**C6TJB3 – Nucleosome assembly protein, Glycine max**

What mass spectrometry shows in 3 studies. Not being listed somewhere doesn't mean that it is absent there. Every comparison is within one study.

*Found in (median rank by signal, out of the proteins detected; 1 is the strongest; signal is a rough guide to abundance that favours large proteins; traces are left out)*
- leaf: #1100 of 7200 (1 study)
- alternative protein food: #1600 of 4300 (1 study)
- seed: #2000 of 3500 (1 study)